Homo sapiens NACHT, LRR and PYD domains-containing protein 4 (NLRP4)

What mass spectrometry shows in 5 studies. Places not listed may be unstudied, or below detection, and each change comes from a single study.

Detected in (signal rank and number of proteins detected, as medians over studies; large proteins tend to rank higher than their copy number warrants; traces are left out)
  2-cell embryo  rank 110 of 6100 (1 study)
  blastocyst  rank 110 of 5800 (1 study)
  oocytes  rank 70 of 1900 (1 study)
  germinal vesicle oocytes  rank 300 of 6000 (1 study)
  melanoma  rank 2800 of 7300 (1 study)
  testis  rank 3600 of 5700 (1 study)
  TT cells  rank 5000 of 8100 (1 study)

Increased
  2-cell embryo vs germinal vesicle oocyte — human oocytes and preimplantation embryos from clinically discarded material — 3.8x (n=2)